ATP synthase F(1) complex subunit epsilon, mitochondrial (ATP5F1E), Bos taurus

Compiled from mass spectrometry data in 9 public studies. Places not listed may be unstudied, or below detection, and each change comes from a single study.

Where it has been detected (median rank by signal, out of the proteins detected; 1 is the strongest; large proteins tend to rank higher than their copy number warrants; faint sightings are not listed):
• myoblasts | rank 180 of 4800 (1 study)
• sperm | rank 340 of 2500 (1 study)
• longissimus thoracis muscle | rank 380 of 600 (1 study)
• endometrial epithelial cells | rank 970 of 1700 (1 study)
• cerebral cortex | rank 830 of 1200 (1 study)
• rumen epithelium | rank 2100 of 3000 (1 study)
• kidney | rank 3000 of 5200 (1 study)

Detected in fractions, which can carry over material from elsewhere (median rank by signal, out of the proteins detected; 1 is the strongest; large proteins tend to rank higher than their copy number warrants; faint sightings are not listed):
• heart, mitochondria | rank 43 of 3500 (1 study)
• rod outer segments, membranes | rank 420 of 2900 (1 study)